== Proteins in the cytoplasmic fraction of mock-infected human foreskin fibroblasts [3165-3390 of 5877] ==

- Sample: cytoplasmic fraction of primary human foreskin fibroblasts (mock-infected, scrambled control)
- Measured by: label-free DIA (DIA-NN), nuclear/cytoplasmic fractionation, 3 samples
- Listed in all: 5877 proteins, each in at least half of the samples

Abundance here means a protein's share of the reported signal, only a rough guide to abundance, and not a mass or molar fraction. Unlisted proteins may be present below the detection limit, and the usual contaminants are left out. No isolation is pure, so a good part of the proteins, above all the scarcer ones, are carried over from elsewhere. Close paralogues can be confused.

rank,gene name,accession,name,abundance (ppm),detected in,known location
3165,XRN1,Q8IZH2,5'-3' exoribonuclease 1,32,3/3,cytoplasm
3166,CHMP6,Q96FZ7,Charged multivesicular body protein 6,32,3/3,endomembrane system and endosome membrane
3167,SELENOM,Q8WWX9,Selenoprotein M,32,3/3,cytoplasm and perinuclear region
3168,HBS1L,Q9Y450,HBS1-like protein,32,3/3,cytoplasm
3169,CEP170,Q5SW79,Centrosomal protein of 170 kDa,32,3/3,cytoplasm and cytoskeleton
3170,DSP,P15924,Desmoplakin,32,3/3,cell junction and desmosome
3171,PLA2G4A,P47712,Cytosolic phospholipase A2,32,3/3,cytoplasm and Golgi
3172,ARMC1,Q9NVT9,Armadillo repeat-containing protein 1,32,3/3,cytoplasm and mitochondrion
3173,CDC123,O75794,Translation initiation factor eIF2 assembly protein,32,3/3,cytoplasm
3174,FAM177A1,Q8N128,Protein FAM177A1,32,3/3,
3175,CCDC134,Q9H6E4,Coiled-coil domain-containing protein 134,32,3/3,endoplasmic reticulum and secreted
3176,MT-ND5,P03915,NADH-ubiquinone oxidoreductase chain 5,32,3/3,mitochondrion
3177,DLG1,Q12959,Disks large homolog 1,32,3/3,cell membrane and basolateral cell membrane
3178,TRAPPC5,Q8IUR0,Trafficking protein particle complex subunit 5,32,3/3,Golgi and endoplasmic reticulum
3179,OTUD4,Q01804,OTU domain-containing protein 4,32,3/3,cytoplasm and nucleus
3180,SMDT1,Q9H4I9,"Essential MCU regulator, mitochondrial",32,3/3,mitochondrion
3181,QRSL1,Q9H0R6,"Glutamyl-tRNA(Gln) amidotransferase subunit A, mitochondrial",32,3/3,mitochondrion
3182,MRPS25,P82663,Small ribosomal subunit protein mS25,32,3/3,mitochondrion
3183,PARP14,Q460N5,Protein mono-ADP-ribosyltransferase PARP14,32,3/3,nucleus and cytoplasm
3184,IRF2BPL,Q9H1B7,Probable E3 ubiquitin-protein ligase IRF2BPL,32,3/3,nucleus
3185,MGAT1,P26572,"Alpha-1,3-mannosyl-glycoprotein 2-beta-N-acetylglucosaminyltransferase",32,3/3,Golgi and cytoplasm
3186,TBC1D13,Q9NVG8,TBC1 domain family member 13,32,3/3,membrane and cytoplasm
3187,ALS2,Q96Q42,Alsin,32,3/3,
3188,CDC42BPA,Q5VT25,Serine/threonine-protein kinase MRCK alpha,32,3/3,cytoplasm and cell projection
3189,PRXL2A,Q9BRX8,Peroxiredoxin-like 2A,32,3/3,cytoplasm and secreted
3190,CALHM2,Q9HA72,Calcium homeostasis modulator protein 2,32,3/3,cell membrane
3191,CCND1,P24385,G1/S-specific cyclin-D1,32,3/3,nucleus and cytoplasm
3192,KDM6B,O15054,Lysine-specific demethylase 6B,32,3/3,nucleus
3193,TCF25,Q9BQ70,Ribosome quality control complex subunit TCF25,32,3/3,nucleus and cytoplasm
3194,TCEAL3,Q969E4,Transcription elongation factor A protein-like 3,32,3/3,nucleus
3195,IWS1,Q96ST2,Protein IWS1 homolog,32,3/3,nucleus
3196,SDF4,Q9BRK5,45 kDa calcium-binding protein,32,3/3,Golgi and cytoplasm
3197,ISCA2,Q86U28,"Iron-sulfur cluster assembly 2 homolog, mitochondrial",32,3/3,mitochondrion
3198,TMF1,P82094,TATA element modulatory factor,32,3/3,cytoplasm and nucleus
3199,TRIM21,P19474,E3 ubiquitin-protein ligase TRIM21,32,3/3,cytoplasm and cytoplasmic vesicle
3200,DHRS7B,Q6IAN0,Dehydrogenase/reductase SDR family member 7B,32,3/3,endoplasmic reticulum
3201,PPT1,P50897,Palmitoyl-protein thioesterase 1,32,3/3,lysosome and secreted
3202,MRPL54,Q6P161,Large ribosomal subunit protein mL54,32,3/3,mitochondrion
3203,ALG11,Q2TAA5,"GDP-Man:Man(3)GlcNAc(2)-PP-Dol alpha-1,2-mannosyltransferase",32,3/3,endoplasmic reticulum
3204,SQLE,Q14534,Squalene monooxygenase,32,3/3,microsome membrane and endoplasmic reticulum
3205,BICD2,Q8TD16,Protein bicaudal D homolog 2,32,3/3,Golgi and cytoplasm
3206,EIF1AD,Q8N9N8,Probable RNA-binding protein EIF1AD,32,3/3,nucleus
3207,KCNMA1,Q12791,Calcium-activated potassium channel subunit alpha-1,31,3/3,cell membrane
3208,SLC39A14,Q15043,Metal cation symporter ZIP14,31,3/3,cell membrane and apical cell membrane
3209,PLCG1,P19174,"1-phosphatidylinositol 4,5-bisphosphate phosphodiesterase gamma-1",31,3/3,cell projection and lamellipodium
3210,ITGA6,P23229,Integrin alpha-6,31,3/3,cell membrane
3211,SYNPO,Q8N3V7,Synaptopodin,31,3/3,cytoplasm and cytoskeleton
3212,BCCIP,Q9P287,BRCA2 and CDKN1A-interacting protein,31,3/3,nucleus and cytoplasm
3213,MRPS12,O15235,Small ribosomal subunit protein uS12m,31,3/3,mitochondrion
3214,STRN4,Q9NRL3,Striatin-4,31,3/3,cytoplasm
3215,ALDH3A2,P51648,Aldehyde dehydrogenase family 3 member A2,31,3/3,microsome membrane and endoplasmic reticulum
3216,DNAJB14,Q8TBM8,DnaJ homolog subfamily B member 14,31,3/3,endoplasmic reticulum and nucleus
3217,LRRC8A,Q8IWT6,Volume-regulated anion channel subunit LRRC8A,31,3/3,cell membrane and lysosome
3218,PIP4P1,Q86T03,"Type 1 phosphatidylinositol 4,5-bisphosphate 4-phosphatase",31,3/3,late endosome membrane and lysosome
3219,SPAG7,O75391,Sperm-associated antigen 7,31,3/3,nucleus
3220,EPM2AIP1,Q7L775,EPM2A-interacting protein 1,31,3/3,endoplasmic reticulum
3221,NCBP1,Q09161,Nuclear cap-binding protein subunit 1,31,3/3,nucleus and cytoplasm
3222,MYO5A,Q9Y4I1,Unconventional myosin-Va,31,3/3,
3223,PUM1,Q14671,Pumilio homolog 1,31,3/3,cytoplasm and p-body
3224,TSC22D1,Q15714,TSC22 domain family protein 1,31,3/3,cytoplasm and nucleus
3225,GSTT2B,P0CG30,Glutathione S-transferase theta-2B,31,3/3,cytoplasm and cytosol
3226,DCAF8,Q5TAQ9,DDB1- and CUL4-associated factor 8,31,3/3,nucleus and cytoplasm
3227,UBL4A,P11441,Ubiquitin-like protein 4A,31,3/3,cytoplasm and cytosol
3228,PPIL3,Q9H2H8,Peptidyl-prolyl cis-trans isomerase-like 3,31,3/3,
3229,MRPS24,Q96EL2,Small ribosomal subunit protein uS3m,31,3/3,mitochondrion
3230,FAR1,Q8WVX9,Fatty acyl-CoA reductase 1,31,3/3,peroxisome
3231,SYNJ2BP,P57105,Synaptojanin-2-binding protein,31,3/3,mitochondrion
3232,SLC39A11,Q8N1S5,Zinc transporter ZIP11,31,3/3,cell membrane and nucleus
3233,FARS2,O95363,"Phenylalanine--tRNA ligase, mitochondrial",31,3/3,mitochondrion
3234,SYNM,O15061,Synemin,31,2/3,cytoplasm and cytoskeleton
3235,PIK3C2A,O00443,Phosphatidylinositol 4-phosphate 3-kinase C2 domain-containing subunit alpha,31,3/3,cell membrane and cytoplasmic vesicle
3236,MCCC1,Q96RQ3,"Methylcrotonoyl-CoA carboxylase subunit alpha, mitochondrial",31,3/3,mitochondrion
3237,SMC1A,Q14683,Structural maintenance of chromosomes protein 1A,31,3/3,nucleus and chromosome
3238,UBA7,P41226,Ubiquitin-like modifier-activating enzyme 7,31,3/3,cytoplasm and nucleus
3239,H1-10,Q92522,Histone H1.10,31,3/3,nucleus and chromosome
3240,PPIH,O43447,Peptidyl-prolyl cis-trans isomerase H,31,3/3,nucleus and cytoplasm
3241,CALCOCO1,Q9P1Z2,Calcium-binding and coiled-coil domain-containing protein 1,31,3/3,cytoplasm and nucleus
3242,VPS33B,Q9H267,Vacuolar protein sorting-associated protein 33B,31,3/3,late endosome membrane and lysosome
3243,SMYD5,Q6GMV2,Protein-lysine N-trimethyltransferase SMYD5,31,3/3,cytoplasm
3244,PODN,Q7Z5L7,Podocan,31,3/3,secreted and extracellular space
3245,PTBP3,O95758,Polypyrimidine tract-binding protein 3,31,3/3,
3246,CTDP1,Q9Y5B0,RNA polymerase II subunit A C-terminal domain phosphatase,31,3/3,nucleus and cytoplasm
3247,KIRREL1,Q96J84,Kin of IRRE-like protein 1,31,3/3,cell membrane
3248,TSPAN6,O43657,Tetraspanin-6,31,3/3,membrane
3249,LEO1,Q8WVC0,RNA polymerase-associated protein LEO1,31,3/3,nucleus
3250,CRELD2,Q6UXH1,Protein disulfide isomerase CRELD2,31,3/3,endoplasmic reticulum
3251,POGLUT2,Q6UW63,Protein O-glucosyltransferase 2,31,3/3,endoplasmic reticulum
3252,FCHSD1,Q86WN1,F-BAR and double SH3 domains protein 1,31,3/3,cytoplasm and perikaryon
3253,NEDD4,P46934,E3 ubiquitin-protein ligase NEDD4,31,3/3,cytoplasm and nucleus
3254,TYMS,P04818,Thymidylate synthase,31,3/3,nucleus and cytoplasm
3255,MICOS13,Q5XKP0,MICOS complex subunit MIC13,31,3/3,mitochondrion
3256,NMD3,Q96D46,60S ribosomal export protein NMD3,31,3/3,cytoplasm and nucleus
3257,GRN,P28799,Progranulin,31,3/3,secreted and lysosome
3258,BCL10,O95999,B-cell lymphoma/leukemia 10,31,3/3,cytoplasm and perinuclear region
3259,CDK2,P24941,Cyclin-dependent kinase 2,31,3/3,cytoplasm and cytoskeleton
3260,ANKRD30B,Q9BXX2,Ankyrin repeat domain-containing protein 30B,31,3/3,
3261,SNX4,O95219,Sorting nexin-4,31,3/3,early endosome membrane
3262,SSH3,Q8TE77,Protein phosphatase Slingshot homolog 3,31,3/3,cytoplasm and cytoskeleton
3263,COMMD4,Q9H0A8,COMM domain-containing protein 4,31,3/3,cytoplasm and nucleus
3264,DYNLL2,Q96FJ2,"Dynein light chain 2, cytoplasmic",31,3/3,cytoplasm and cytoskeleton
3265,IRF2BP2,Q7Z5L9,Interferon regulatory factor 2-binding protein 2,31,3/3,cytoplasm and nucleus
3266,ERLEC1,Q96DZ1,Endoplasmic reticulum lectin 1,31,3/3,endoplasmic reticulum
3267,BLOC1S3,Q6QNY0,Biogenesis of lysosome-related organelles complex 1 subunit 3,31,3/3,cytoplasm
3268,ARHGEF7,Q14155,Rho guanine nucleotide exchange factor 7,31,3/3,cell junction and focal adhesion
3269,RRAGA,Q7L523,Ras-related GTP-binding protein A,31,3/3,cytoplasm and nucleus
3270,MTR,Q99707,Methionine synthase,31,3/3,cytoplasm
3271,AP1S1,P61966,AP-1 complex subunit sigma-1A,31,3/3,Golgi and cytoplasmic vesicle membrane
3272,SPECC1L,Q69YQ0,Cytospin-A,31,3/3,cytoplasm and cytoskeleton
3273,GFPT2,O94808,Glutamine--fructose-6-phosphate aminotransferase [isomerizing] 2,31,3/3,
3274,PPP3R1,P63098,Calcineurin subunit B type 1,31,3/3,cytoplasm and cytosol
3275,GIT1,Q9Y2X7,ARF GTPase-activating protein GIT1,31,3/3,cytoplasm and synapse
3276,ABLIM3,O94929,Actin-binding LIM protein 3,31,3/3,cytoplasm
3277,CERCAM,Q5T4B2,Inactive glycosyltransferase 25 family member 3,31,3/3,endoplasmic reticulum
3278,ITGA1,P56199,Integrin alpha-1,30,3/3,membrane
3279,FXR2,P51116,RNA-binding protein FXR2,30,3/3,cytoplasm and cytoplasmic ribonucleoprotein granule
3280,SNX29,Q8TEQ0,Sorting nexin-29,30,3/3,
3281,BICC1,Q9H694,Protein bicaudal C homolog 1,30,3/3,cytoplasm
3282,UTP25,Q68CQ4,U3 small nucleolar RNA-associated protein 25 homolog,30,3/3,nucleus and nucleolus
3283,GNPNAT1,Q96EK6,Glucosamine 6-phosphate N-acetyltransferase,30,3/3,Golgi and endosome membrane
3284,B4GALT1,P15291,"Beta-1,4-galactosyltransferase 1",30,3/3,Golgi and cell membrane
3285,UBXN7,O94888,UBX domain-containing protein 7,30,3/3,nucleus
3286,RABGEF1,Q9UJ41,Rab5 GDP/GTP exchange factor,30,3/3,cytoplasm and early endosome
3287,TLE1/TLE3,Q04724,Transducin-like enhancer protein 1,30,3/3,nucleus
3288,ANKHD1,Q8IWZ3,Ankyrin repeat and KH domain-containing protein 1,30,3/3,cytoplasm
3289,RPP30,P78346,Ribonuclease P protein subunit p30,30,3/3,nucleus and nucleolus
3290,FAM114A2,Q9NRY5,Protein FAM114A2,30,3/3,
3291,NDUFA7,O95182,NADH dehydrogenase [ubiquinone] 1 alpha subcomplex subunit 7,30,3/3,mitochondrion
3292,FAM20B,O75063,Glycosaminoglycan xylosylkinase,30,3/3,Golgi
3293,MCRIP1,C9JLW8,Mapk-regulated corepressor-interacting protein 1,30,3/3,nucleus and cytoplasm
3294,CTDNEP1,O95476,CTD nuclear envelope phosphatase 1,30,3/3,endoplasmic reticulum and nucleus
3295,ADCY3,O60266,Adenylate cyclase type 3,30,3/3,cell membrane and cytoplasm
3296,APH1B,Q8WW43,Gamma-secretase subunit APH-1B,30,3/3,membrane
3297,TNFAIP8,O95379,Tumor necrosis factor alpha-induced protein 8,30,3/3,cytoplasm
3298,FAS,P25445,Tumor necrosis factor receptor superfamily member 6,30,3/3,cell membrane and membrane raft
3299,ATL1,Q8WXF7,Atlastin-1,30,3/3,endoplasmic reticulum and Golgi
3300,PPP4R1,Q8TF05,Serine/threonine-protein phosphatase 4 regulatory subunit 1,30,3/3,
3301,IPO8,O15397,Importin-8,30,3/3,cytoplasm and nucleus
3302,MRPS15,P82914,Small ribosomal subunit protein uS15m,30,3/3,mitochondrion
3303,ADGRA2,Q96PE1,Adhesion G protein-coupled receptor A2,30,3/3,cell membrane and cell projection
3304,FAM8A1,Q9UBU6,Protein FAM8A1,30,3/3,membrane
3305,GADD45GIP1,Q8TAE8,Large ribosomal subunit protein mL64,30,3/3,mitochondrion and nucleus
3306,OS9,Q13438,Protein OS-9,30,3/3,endoplasmic reticulum
3307,NUP37,Q8NFH4,Nucleoporin Nup37,30,3/3,chromosome and centromere
3308,AFG2A,Q8NB90,ATPase family gene 2 protein homolog A,30,3/3,cytoplasm and mitochondrion
3309,TBC1D22A,Q8WUA7,TBC1 domain family member 22A,30,3/3,
3310,ENDOG,Q14249,"Endonuclease G, mitochondrial",30,3/3,mitochondrion
3311,CAMKK2,Q96RR4,Calcium/calmodulin-dependent protein kinase kinase 2,30,3/3,nucleus and cytoplasm
3312,RAB4A,P20338,Ras-related protein Rab-4A,30,3/3,membrane and cytoplasm
3313,DIAPH2,O60879,Protein diaphanous homolog 2,30,3/3,cytoplasm and cytosol
3314,MAD2L1,Q13257,Mitotic spindle assembly checkpoint protein MAD2A,30,3/3,nucleus and chromosome
3315,PKD2,Q13563,Polycystin-2,30,3/3,cell projection and cilium membrane
3316,RANBP6,O60518,Ran-binding protein 6,30,3/3,cytoplasm and nucleus
3317,BORCS6,Q96GS4,BLOC-1-related complex subunit 6,30,3/3,lysosome
3318,APOOL,Q6UXV4,MICOS complex subunit MIC27,30,3/3,mitochondrion
3319,ZNF598,Q86UK7,E3 ubiquitin-protein ligase ZNF598,30,3/3,cytoplasm and cytosol
3320,STAM2,O75886,Signal transducing adapter molecule 2,30,3/3,cytoplasm and early endosome membrane
3321,NBAS,A2RRP1,NBAS subunit of NRZ tethering complex,30,3/3,cytoplasm and endoplasmic reticulum
3322,COL2A1,P02458,Collagen alpha-1(II) chain,30,3/3,secreted and extracellular space
3323,APP,P05067,Amyloid-beta precursor protein,30,3/3,cell membrane and membrane
3324,EDEM3,Q9BZQ6,ER degradation-enhancing alpha-mannosidase-like protein 3,30,3/3,endoplasmic reticulum
3325,GK,P32189,Glycerol kinase,30,3/3,mitochondrion and nucleus
3326,KRT7,P08729,"Keratin, type II cytoskeletal 7",30,3/3,cytoplasm
3327,PTPN13,Q12923,Tyrosine-protein phosphatase non-receptor type 13,30,3/3,cytoplasm and cytoskeleton
3328,PAF1,Q8N7H5,RNA polymerase II-associated factor 1 homolog,30,3/3,nucleus
3329,HMBS,P08397,Porphobilinogen deaminase,30,3/3,cytoplasm and cytosol
3330,NOP58,Q9Y2X3,Nucleolar protein 58,30,3/3,nucleus and nucleolus
3331,TRAPPC12,Q8WVT3,Trafficking protein particle complex subunit 12,30,3/3,endoplasmic reticulum and nucleus
3332,GNAI1,P63096,Guanine nucleotide-binding protein G(i) subunit alpha-1,30,3/3,nucleus and cytoplasm
3333,RFC4,P35249,Replication factor C subunit 4,30,3/3,nucleus
3334,DNAJC19,Q96DA6,Mitochondrial import inner membrane translocase subunit TIM14,30,3/3,mitochondrion
3335,MPI,P34949,Mannose-6-phosphate isomerase,30,3/3,cytoplasm
3336,HMOX2,P30519,Heme oxygenase 2,30,3/3,microsome membrane and endoplasmic reticulum
3337,TRAPPC2L,Q9UL33,Trafficking protein particle complex subunit 2-like protein,30,3/3,cytoplasm and perinuclear region
3338,KAT7,O95251,Histone acetyltransferase KAT7,30,3/3,nucleus and chromosome
3339,IBA57,Q5T440,"Iron-sulfur cluster assembly factor IBA57, mitochondrial",30,3/3,mitochondrion
3340,PPP2R5A,Q15172,Serine/threonine-protein phosphatase 2A 56 kDa regulatory subunit alpha isoform,30,3/3,cytoplasm and nucleus
3341,DERL2,Q9GZP9,Derlin-2,30,3/3,endoplasmic reticulum
3342,MYBBP1A,Q9BQG0,Myb-binding protein 1A,30,3/3,cytoplasm and nucleus
3343,ACSS1,Q9NUB1,"Acetyl-coenzyme A synthetase 2-like, mitochondrial",30,3/3,mitochondrion
3344,TPMT,P51580,Thiopurine S-methyltransferase,30,3/3,cytoplasm
3345,NFRKB,Q6P4R8,Nuclear factor related to kappa-B-binding protein,29,3/3,nucleus
3346,PDCL3,Q9H2J4,Phosducin-like protein 3,29,3/3,cytoplasm and perinuclear region
3347,GGH,Q92820,Gamma-glutamyl hydrolase,29,3/3,secreted and extracellular space
3348,NSMAF,Q92636,Protein FAN,29,3/3,
3349,ARHGAP35,Q9NRY4,Rho GTPase-activating protein 35,29,3/3,cytoplasm and cytoskeleton
3350,PALS1,Q8N3R9,Protein PALS1,29,3/3,Golgi and cell membrane
3351,DVL2,O14641,Segment polarity protein dishevelled homolog DVL-2,29,3/3,cell membrane and cytoplasm
3352,PIP4K2B,P78356,Phosphatidylinositol 5-phosphate 4-kinase type-2 beta,29,3/3,endoplasmic reticulum and cell membrane
3353,SF3B4,Q15427,Splicing factor 3B subunit 4,29,3/3,nucleus
3354,MROH1,Q8NDA8,Maestro heat-like repeat-containing protein family member 1,29,3/3,lysosome
3355,THTPA,Q9BU02,Thiamine-triphosphatase,29,3/3,cytoplasm
3356,AMOTL2,Q9Y2J4,Angiomotin-like protein 2,29,3/3,recycling endosome and cytoplasm
3357,PEAK1,Q9H792,Inactive tyrosine-protein kinase PEAK1,29,3/3,cytoplasm and cytoskeleton
3358,ABCB7,O75027,"Iron-sulfur clusters transporter ABCB7, mitochondrial",29,3/3,mitochondrion
3359,BCAT1,P54687,"Branched-chain-amino-acid aminotransferase, cytosolic",29,3/3,cytoplasm
3360,TM9SF1,O15321,Transmembrane 9 superfamily member 1,29,3/3,lysosome and cytoplasmic vesicle
3361,M6PR,P20645,Cation-dependent mannose-6-phosphate receptor,29,3/3,lysosome
3362,GNL2,Q13823,Nucleolar GTP-binding protein 2,29,3/3,nucleus and nucleolus
3363,SRSF5,Q13243,Serine/arginine-rich splicing factor 5,29,3/3,nucleus
3364,THEM6,Q8WUY1,Protein THEM6,29,3/3,secreted
3365,CFDP1,Q9UEE9,Craniofacial development protein 1,29,3/3,chromosome and centromere
3366,CDK7,P50613,Cyclin-dependent kinase 7,29,3/3,nucleus and cytoplasm
3367,ABHD5,Q8WTS1,1-acylglycerol-3-phosphate O-acyltransferase ABHD5,29,3/3,cytoplasm and lipid droplet
3368,INPP4B,O15327,Inositol polyphosphate 4-phosphatase type II,29,3/3,
3369,LRRC40,Q9H9A6,Leucine-rich repeat-containing protein 40,29,3/3,
3370,APOO,Q9BUR5,MICOS complex subunit MIC26,29,3/3,mitochondrion and secreted
3371,RIPOR1,Q6ZS17,Rho family-interacting cell polarization regulator 1,29,3/3,cytoplasm and Golgi
3372,CHCHD3,Q9NX63,MICOS complex subunit MIC19,29,3/3,mitochondrion and cytoplasm
3373,NDUFA5,Q16718,NADH dehydrogenase [ubiquinone] 1 alpha subcomplex subunit 5,29,3/3,mitochondrion
3374,BORCS5,Q969J3,BLOC-1-related complex subunit 5,29,3/3,lysosome
3375,TRIM16,O95361,Tripartite motif-containing protein 16,29,3/3,cytoplasm
3376,DDX21,Q9NR30,Nucleolar RNA helicase 2,29,3/3,nucleus and nucleolus
3377,RPA2,P15927,Replication protein A 32 kDa subunit,29,3/3,nucleus and pml body
3378,CAMSAP2,Q08AD1,Calmodulin-regulated spectrin-associated protein 2,29,3/3,cytoplasm and cytoskeleton
3379,TIMMDC1,Q9NPL8,"Complex I assembly factor TIMMDC1, mitochondrial",29,3/3,mitochondrion
3380,AMOT,Q4VCS5,Angiomotin,29,3/3,cell junction and tight junction
3381,PRPF31,Q8WWY3,U4/U6 small nuclear ribonucleoprotein Prp31,29,3/3,nucleus and cajal body
3382,GMDS,O60547,"GDP-mannose 4,6 dehydratase",29,3/3,
3383,PTP4A2/PTP4A1,Q12974,Protein tyrosine phosphatase type IVA 2,29,3/3,cell membrane and early endosome
3384,DNAJB2,P25686,DnaJ homolog subfamily B member 2,29,3/3,cytoplasm and nucleus
3385,DPYD,Q12882,Dihydropyrimidine dehydrogenase [NADP(+)],29,3/3,cytoplasm
3386,TMEM9B,Q9NQ34,Transmembrane protein 9B,29,3/3,lysosome and early endosome membrane
3387,JPT1,Q9UK76,Jupiter microtubule associated homolog 1,29,3/3,nucleus and cytoplasm
3388,GTF3C1,Q12789,General transcription factor 3C polypeptide 1,29,3/3,nucleus
3389,CYGB,Q8WWM9,Cytoglobin,29,3/3,cytoplasm and nucleus
3390,MAPRE3,Q9UPY8,Microtubule-associated protein RP/EB family member 3,29,3/3,cytoplasm and cytoskeleton